Toxoplasma gondii TGGT1_214220 Uncharacterized protein [S7UR95]

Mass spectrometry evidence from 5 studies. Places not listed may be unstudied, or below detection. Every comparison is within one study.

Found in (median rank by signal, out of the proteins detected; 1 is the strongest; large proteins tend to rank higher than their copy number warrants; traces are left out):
cultured cells	no. 880 of 2600 (1 study)
tachyzoites	no. 1300 of 4400 (3 studies, 820 to 1400)

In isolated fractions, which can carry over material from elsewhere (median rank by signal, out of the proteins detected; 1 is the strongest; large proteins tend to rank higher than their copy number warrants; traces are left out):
tachyzoites, cytoskeleton	no. 120 of 980 (1 study)